# Gallus gallus KRT75L4 IF rod domain-containing protein

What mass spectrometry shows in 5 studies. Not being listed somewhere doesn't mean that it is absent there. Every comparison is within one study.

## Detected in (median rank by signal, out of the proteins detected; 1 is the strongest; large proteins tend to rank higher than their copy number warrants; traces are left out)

• chondrogenic micromass culture [rank 140 of 5900 (1 study)]
• brain [rank 1100 of 6300 (1 study)]
• liver [rank 3200 of 5300 (1 study)]
• midbrain [rank 3800 of 5800 (1 study)]

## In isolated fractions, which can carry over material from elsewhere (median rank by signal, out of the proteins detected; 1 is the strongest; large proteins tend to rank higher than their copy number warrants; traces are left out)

• egg yolk, extracellular vesicles [rank 75 of 490 (1 study)]

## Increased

• day 15 vs day 1 of chondrogenic culture — chondrogenic micromass cultures from chicken embryonic limb bud chondroprogenitor cells — 2.6x (n=3)